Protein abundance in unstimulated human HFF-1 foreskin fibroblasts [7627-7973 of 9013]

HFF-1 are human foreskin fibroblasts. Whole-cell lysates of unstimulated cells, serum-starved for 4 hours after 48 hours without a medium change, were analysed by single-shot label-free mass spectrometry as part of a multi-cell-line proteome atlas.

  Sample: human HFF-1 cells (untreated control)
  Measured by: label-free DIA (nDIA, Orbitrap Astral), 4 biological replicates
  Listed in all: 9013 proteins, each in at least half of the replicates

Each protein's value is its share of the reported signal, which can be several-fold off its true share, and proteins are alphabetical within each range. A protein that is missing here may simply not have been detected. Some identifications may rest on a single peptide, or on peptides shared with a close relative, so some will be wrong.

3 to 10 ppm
  ABCA1, Phospholipid-transporting ATPase ABCA1
  ABHD17B, Alpha/beta hydrolase domain-containing protein 17B
  ABHD17C, Alpha/beta hydrolase domain-containing protein 17C
  ACAN, Aggrecan core protein
  ACTMAP, Actin maturation protease
  ACTR5, Actin-related protein 5
  ACTR6, Actin-related protein 6
  ADAMTS4, A disintegrin and metalloproteinase with thrombospondin motifs 4
  AGPAT4, 1-acyl-sn-glycerol-3-phosphate acyltransferase delta
  AMBRA1, Activating molecule in BECN1-regulated autophagy protein 1
  AMMECR1, Nuclear protein AMMECR1
  AMMECR1L, AMMECR1-like protein
  ANGEL2, Protein angel homolog 2
  ANKRD16, Ankyrin repeat domain-containing protein 16
  ANKRD44, Serine/threonine-protein phosphatase 6 regulatory ankyrin repeat subunit B
  AOAH, Acyloxyacyl hydrolase
  ARID4B, AT-rich interactive domain-containing protein 4B
  ARSK, Arylsulfatase K
  ASB1, Ankyrin repeat and SOCS box protein 1
  ASB15, Ankyrin repeat and SOCS box protein 15
  ATP13A2, Polyamine-transporting ATPase 13A2
  ATP2A3, Sarcoplasmic/endoplasmic reticulum calcium ATPase 3
  B3GALNT2, UDP-GalNAc:beta-1,3-N-acetylgalactosaminyltransferase 2
  B9D1, B9 domain-containing protein 1
  BAP1, Ubiquitin carboxyl-terminal hydrolase BAP1
  BAZ1A, Bromodomain adjacent to zinc finger domain protein 1A
  BBS9, Protein PTHB1
  BCL3, B-cell lymphoma 3 protein
  BCL9, B-cell CLL/lymphoma 9 protein
  BCLAF3, BCLAF1 and THRAP3 family member 3
  BMERB1, bMERB domain-containing protein 1
  BRPF3, Bromodomain and PHD finger-containing protein 3
  BTN3A1, Butyrophilin subfamily 3 member A1
  C1orf43, Protein C1orf43
  C1QTNF2, Complement C1q tumor necrosis factor-related protein 2
  C9orf72, Guanine nucleotide exchange factor C9orf72
  CACHD1, VWFA and cache domain-containing protein 1
  CAMK2N1, Calcium/calmodulin-dependent protein kinase II inhibitor 1
  CAMKMT, Calmodulin-lysine N-methyltransferase
  CCDC117, Coiled-coil domain-containing protein 117
  CCDC170, Coiled-coil domain-containing protein 170
  CCDC85C, Coiled-coil domain-containing protein 85C
  CDKN1C, Cyclin-dependent kinase inhibitor 1C
  CHD6, Chromodomain-helicase-DNA-binding protein 6
  CHEK2, Serine/threonine-protein kinase Chk2
  CLASRP, CLK4-associating serine/arginine rich protein
  CLIP4, CAP-Gly domain-containing linker protein 4
  CLK2, Dual specificity protein kinase CLK2
  CLK4, Dual specificity protein kinase CLK4
  CLSTN1, Calsyntenin-1
  COQ3, Ubiquinone biosynthesis O-methyltransferase, mitochondrial
  COX18, Cytochrome c oxidase assembly protein COX18, mitochondrial
  CPA4, Carboxypeptidase A4
  CPEB2, Cytoplasmic polyadenylation element-binding protein 2
  CPT1C, Palmitoyl thioesterase CPT1C
  CSAD, Cysteine sulfinic acid decarboxylase
  DCP2, m7GpppN-mRNA hydrolase
  DDX59, Probable ATP-dependent RNA helicase DDX59
  DENND5A, DENN domain-containing protein 5A
  DEPDC5, GATOR1 complex protein DEPDC5
  DGKQ, Diacylglycerol kinase theta
  DIXDC1, Dixin
  DMD, Dystrophin
  DNAAF2, Protein kintoun
  DNAAF9, Dynein axonemal assembly factor 9
  DNAH17, Dynein axonemal heavy chain 17
  DOCK4, Dedicator of cytokinesis protein 4
  DSG2, Desmoglein-2
  DSN1, Kinetochore-associated protein DSN1 homolog
  DTNB, Dystrobrevin beta
  DZIP3, E3 ubiquitin-protein ligase DZIP3
  EDEM2, ER degradation-enhancing alpha-mannosidase-like protein 2
  EEF1AKMT4, EEF1A lysine methyltransferase 4
  EIF2AK3, Eukaryotic translation initiation factor 2-alpha kinase 3
  EMC9, ER membrane protein complex subunit 9
  ERO1B, ERO1-like protein beta
  EXTL3, Exostosin-like 3
  FAIM, Fas apoptotic inhibitory molecule 1
  FAM118A, Protein FAM118A
  FAM167A, Protein FAM167A
  FAM180A, Protein FAM180A
  FAM20C, Extracellular serine/threonine protein kinase FAM20C
  FAM43A, Protein FAM43A
  FAM53C, Protein FAM53C
  FASTK, Fas-activated serine/threonine kinase
  FBXL2, F-box/LRR-repeat protein 2
  FBXL3, F-box/LRR-repeat protein 3
  FBXO45, F-box/SPRY domain-containing protein 1
  FBXW5, F-box/WD repeat-containing protein 5
  FEZ1, Fasciculation and elongation protein zeta-1
  FNIP2, Folliculin-interacting protein 2
  FRA10AC1, Protein FRA10AC1
  FRAS1, Extracellular matrix organizing protein FRAS1
  FRRS1, Ferric-chelate reductase 1
  FRS2, Fibroblast growth factor receptor substrate 2
  FURIN, Furin
  GBA2, Non-lysosomal glucosylceramidase
  GBP4, Guanylate-binding protein 4
  GDPD5, Glycerophosphodiester phosphodiesterase domain-containing protein 5
  GID4, Glucose-induced degradation protein 4 homolog
  GINM1, Glycoprotein integral membrane protein 1
  GMEB1, Glucocorticoid modulatory element-binding protein 1
  GNB5, Guanine nucleotide-binding protein subunit beta-5
  GPATCH1, G patch domain-containing protein 1
  GPCPD1, Glycerophosphocholine phosphodiesterase GPCPD1
  GPR161, G-protein coupled receptor 161
  GPT2, Alanine aminotransferase 2
  GREB1, Protein GREB1
  HECA, Headcase protein homolog
  HMGXB4, HMG domain-containing protein 4
  HSD17B8, (3R)-3-hydroxyacyl-CoA dehydrogenase
  HSD3B7, 3 beta-hydroxysteroid dehydrogenase type 7
  HSPB3, Heat shock protein beta-3
  IFT22, Intraflagellar transport protein 22 homolog
  IL10RB, Interleukin-10 receptor subunit beta
  ING5, Inhibitor of growth protein 5
  INO80C, INO80 complex subunit C
  INPP5B, Type II inositol 1,4,5-trisphosphate 5-phosphatase
  IPPK, Inositol-pentakisphosphate 2-kinase
  ITGB1BP1, Integrin beta-1-binding protein 1
  ITGB8, Integrin beta-8
  ITPKB, Inositol-trisphosphate 3-kinase B
  JAZF1, Juxtaposed with another zinc finger protein 1
  JTB, Protein JTB
  KBTBD6, Kelch repeat and BTB domain-containing protein 6
  KCNQ5, Potassium voltage-gated channel subfamily KQT member 5
  KDM4A, Lysine-specific demethylase 4A
  KDM5B, Lysine-specific demethylase 5B
  KDM8, Bifunctional peptidase and arginyl-hydroxylase JMJD5
  KHDC4, KH homology domain-containing protein 4
  KLHL21, Kelch-like protein 21
  KLHL26, Kelch-like protein 26
  KMT2D, Histone-lysine N-methyltransferase 2D
  KPTN, KICSTOR complex protein kaptin
  LDB2, LIM domain-binding protein 2
  LGALSL, Galectin-related protein
  LHFPL6, LHFPL tetraspan subfamily member 6 protein
  LRP12, Low-density lipoprotein receptor-related protein 12
  LRRC42, Leucine-rich repeat-containing protein 42
  LYRM1, LYR motif-containing protein 1
  LYRM2, LYR motif-containing protein 2
  MAD2L1BP, MAD2L1-binding protein
  MAF1, Repressor of RNA polymerase III transcription MAF1 homolog
  MANEA, Glycoprotein endo-alpha-1,2-mannosidase
  MAP7, Ensconsin
  MARS2, Methionine--tRNA ligase, mitochondrial
  MAST3, Microtubule-associated serine/threonine-protein kinase 3
  MBD3, Methyl-CpG-binding domain protein 3
  METTL17, Ribosome assembly protein METTL17, mitochondrial
  MICU3, Calcium uptake protein 3, mitochondrial
  MIGA2, Mitoguardin 2
  MINDY4, Probable ubiquitin carboxyl-terminal hydrolase MINDY-4
  MITF, Microphthalmia-associated transcription factor
  MLXIP, MLX-interacting protein
  MMS22L, Protein MMS22-like
  NABP2, SOSS complex subunit B1
  NCKAP5L, Nck-associated protein 5-like
  NCOA1, Nuclear receptor coactivator 1
  NDUFAF6, NADH dehydrogenase (ubiquinone) complex I, assembly factor 6
  NEIL2, Endonuclease 8-like 2
  NRP2, Neuropilin-2
  NUF2, Kinetochore protein Nuf2
  OAS1, 2'-5'-oligoadenylate synthase 1
  OBI1, ORC ubiquitin ligase 1
  OSCP1, Protein OSCP1
  PABPC1L, Polyadenylate-binding protein 1-like
  PARP10, Protein mono-ADP-ribosyltransferase PARP10
  PATJ, InaD-like protein
  PATZ1, POZ-, AT hook-, and zinc finger-containing protein 1
  PCDHGA7, Protocadherin gamma-A7
  PCDHGB1, Protocadherin gamma-B1
  PCGF5, Polycomb group RING finger protein 5
  PCTP, Phosphatidylcholine transfer protein
  PDSS2, All trans-polyprenyl-diphosphate synthase PDSS2
  PECR, Peroxisomal trans-2-enoyl-CoA reductase
  PEG10, Retrotransposon-derived protein PEG10
  PEX10, Peroxisome biogenesis factor 10
  PEX2, Peroxisome biogenesis factor 2
  PHF12, PHD finger protein 12
  PIAS4, E3 SUMO-protein ligase PIAS4
  PLA2G4A, Cytosolic phospholipase A2
  PLAC9, Placenta-specific protein 9
  PLEKHA4, Pleckstrin homology domain-containing family A member 4
  PLEKHM1, Pleckstrin homology domain-containing family M member 1
  PLS1, Plastin-1
  POLI, DNA polymerase iota
  POLK, DNA polymerase kappa
  POLR3GL, DNA-directed RNA polymerase III subunit RPC7-like
  POM121, Nuclear envelope pore membrane protein POM 121
  PORCN, Protein-serine O-palmitoleoyltransferase porcupine
  POU2F2, POU domain, class 2, transcription factor 2
  PPP4R4, Serine/threonine-protein phosphatase 4 regulatory subunit 4
  PRAMEF17, PRAME family member 17
  PRPH, Peripherin
  PRR5, Proline-rich protein 5
  PRRT1, Proline-rich transmembrane protein 1
  PTP4A1, Protein tyrosine phosphatase type IVA 1
  PTPN18, Tyrosine-protein phosphatase non-receptor type 18
  PUS3, tRNA pseudouridine(38/39) synthase
  PWWP3A, PWWP domain-containing DNA repair factor 3A
  RAB28, Ras-related protein Rab-28
  RAD1, Cell cycle checkpoint protein RAD1
  RASGRF2, Ras-specific guanine nucleotide-releasing factor 2
  RASSF3, Ras association domain-containing protein 3
  RCAN3, Calcipressin-3
  REST, RE1-silencing transcription factor
  RIPOR2, Rho family-interacting cell polarization regulator 2
  RNF13, E3 ubiquitin-protein ligase RNF13
  RNFT1, E3 ubiquitin-protein ligase RNFT1
  RNPC3, RNA-binding region-containing protein 3
  ROGDI, Protein rogdi homolog
  RPAP2, Putative RNA polymerase II subunit B1 CTD phosphatase RPAP2
  RPS6KA5, Ribosomal protein S6 kinase alpha-5
  RXYLT1, Ribitol-5-phosphate xylosyltransferase 1
  RYK, Tyrosine-protein kinase RYK
  S1PR1, Sphingosine 1-phosphate receptor 1
  SARAF, Store-operated calcium entry-associated regulatory factor
  SARDH, Sarcosine dehydrogenase, mitochondrial
  SDC3, Syndecan-3
  SDHAF4, Succinate dehydrogenase assembly factor 4, mitochondrial
  SEMA3D, Semaphorin-3D
  SESN3, Sestrin-3
  SETMAR, Histone-lysine N-methyltransferase SETMAR
  SGMS2, Phosphatidylcholine:ceramide cholinephosphotransferase 2
  SHROOM1, Protein Shroom1
  SIMC1, SUMO-interacting motif-containing protein 1
  SIX4, Homeobox protein SIX4
  SLC12A6, Solute carrier family 12 member 6
  SLC22A4, Solute carrier family 22 member 4
  SLC27A6, Long-chain fatty acid transport protein 6
  SLC2A3, Solute carrier family 2, facilitated glucose transporter member 3
  SLC35A1, CMP-sialic acid transporter
  SLC35B1, Solute carrier family 35 member B1
  SLC38A9, Neutral amino acid transporter 9
  SLC41A2, Solute carrier family 41 member 2
  SLC5A6, Sodium-dependent multivitamin transporter
  SLC7A14, Solute carrier family 7 member 14
  SLC8B1, Mitochondrial sodium/calcium exchanger protein
  SLC9A9, Sodium/hydrogen exchanger 9
  SLCO3A1, Solute carrier organic anion transporter family member 3A1
  SMIM11, Small integral membrane protein 11
  SP3, Transcription factor Sp3
  SPEG, Striated muscle preferentially expressed protein kinase
  SPHK2, Sphingosine kinase 2
  SPINDOC, Spindlin interactor and repressor of chromatin-binding protein
  SPOCK1, Testican-1
  ST6GALNAC4, Alpha-N-acetyl-neuraminyl-2,3-beta-galactosyl-1,3-N-acetyl-galactosaminide alpha-2,6-sialyltransferase
  STEAP2, Metalloreductase STEAP2
  STK26, Serine/threonine-protein kinase 26
  STOML1, Stomatin-like protein 1
  STXBP5L, Syntaxin-binding protein 5-like
  SUCO, SUN domain-containing ossification factor
  SULF2, Extracellular sulfatase Sulf-2
  SULT1C2, Sulfotransferase 1C2
  SYBU, Syntabulin
  SYNGAP1, Ras/Rap GTPase-activating protein SynGAP
  SYPL2, Synaptophysin-like protein 2
  TAF6L, TAF6-like RNA polymerase II p300/CBP-associated factor-associated factor 65 kDa subunit 6L
  TBC1D12, TBC1 domain family member 12
  TCF4, Transcription factor 4
  TFEB, Transcription factor EB
  THAP12, 52 kDa repressor of the inhibitor of the protein kinase
  TLE4, Transducin-like enhancer protein 4
  TM7SF2, Delta(14)-sterol reductase TM7SF2
  TMEM131L, Transmembrane protein 131-like
  TMEM176A, Transmembrane protein 176A
  TMEM254, Transmembrane protein 254
  TMEM59, Transmembrane protein 59
  TMEM69, Transmembrane protein 69
  TMSB15B, Thymosin beta-15B
  TNXB, Tenascin-X
  TOB1, Protein Tob1
  TP53INP2, Tumor protein p53-inducible nuclear protein 2
  TPGS1, Tubulin polyglutamylase complex subunit 1
  TRMT10A, tRNA methyltransferase 10 homolog A
  TRPM7, Transient receptor potential cation channel subfamily M member 7
  TRUB2, Pseudouridylate synthase TRUB2, mitochondrial
  TSPAN6, Tetraspanin-6
  TTC12, Tetratricopeptide repeat protein 12
  UBE2F, NEDD8-conjugating enzyme UBE2F
  UBOX5, RING finger protein 37
  UNC13A, Protein unc-13 homolog A
  UQCC3, Ubiquinol-cytochrome-c reductase complex assembly factor 3
  USP22, Ubiquitin carboxyl-terminal hydrolase 22
  USP36, Ubiquitin carboxyl-terminal hydrolase 36
  UTP23, rRNA-processing protein UTP23 homolog
  VDR, Vitamin D3 receptor
  VPS9D1, VPS9 domain-containing protein 1
  WDR20, WD repeat-containing protein 20
  WDSUB1, WD repeat, SAM and U-box domain-containing protein 1
  XKR8, XK-related protein 8
  ZBED1, E3 SUMO-protein ligase ZBED1
  ZBTB2, Zinc finger and BTB domain-containing protein 2
  ZBTB40, Zinc finger and BTB domain-containing protein 40
  ZBTB43, Zinc finger and BTB domain-containing protein 43
  ZFYVE21, Zinc finger FYVE domain-containing protein 21
  ZFYVE27, Protrudin
  ZMYND11, Zinc finger MYND domain-containing protein 11
  ZNF24, Zinc finger protein 24
  ZNF281, Zinc finger protein 281
  ZNF446, Zinc finger protein 446
  ZNF516, Zinc finger protein 516
  ZNF518A, Zinc finger protein 518A
  ZNF536, Zinc finger protein 536
  ZNF688, Zinc finger protein 688
  ZNF703, Zinc finger protein 703

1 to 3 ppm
  ARID4A, AT-rich interactive domain-containing protein 4A
  ASXL2, Putative Polycomb group protein ASXL2
  C2CD3, C2 domain-containing protein 3
  CEP152, Centrosomal protein of 152 kDa
  COLGALT2, Procollagen galactosyltransferase 2
  DCAF8L2, DDB1- and CUL4-associated factor 8-like protein 2
  DEF8, Differentially expressed in FDCP 8 homolog
  DROSHA, Ribonuclease 3
  EVC, EvC complex member EVC
  FAM83G, Protein FAM83G
  FMN1, Formin-1
  FMO4, Dimethylaniline monooxygenase [N-oxide-forming] 4
  FOXL2, Forkhead box protein L2
  GLI2, Zinc finger protein GLI2
  GPRC5B, G-protein coupled receptor family C group 5 member B
  HPS4, BLOC-3 complex member HPS4
  IQCB1, IQ calmodulin-binding motif-containing protein 1
  JAG1, Protein jagged-1
  KIF4A, Chromosome-associated kinesin KIF4A
  LHFPL2, LHFPL tetraspan subfamily member 2 protein
  LRATD1, Protein LRATD1
  LRRC28, Leucine-rich repeat-containing protein 28
  METRNL, Meteorin-like protein
  NSD2, Histone-lysine N-methyltransferase NSD2
  NUPR1, Nuclear protein 1
  PCDHGB7, Protocadherin gamma-B7
  PIGQ, Phosphatidylinositol N-acetylglucosaminyltransferase subunit Q
  PRIMPOL, DNA-directed primase/polymerase protein
  PTCD1, Pentatricopeptide repeat-containing protein 1, mitochondrial
  PTPRB, Receptor-type tyrosine-protein phosphatase beta
  RAD9A, Cell cycle checkpoint control protein RAD9A
  RBM23, Probable RNA-binding protein 23
  RPS26P11, Putative ribosomal protein eS26-like
  SLC36A4, Neutral amino acid uniporter 4
  STX1B, Syntaxin-1B
  TMCC1, Transmembrane and coiled-coil domains protein 1
  TMEM219, Insulin-like growth factor-binding protein 3 receptor
  TRIM44, Tripartite motif-containing protein 44
  VSTM4, V-set and transmembrane domain-containing protein 4
  WDR83, WD repeat domain-containing protein 83
  ZNF316, Zinc finger protein 316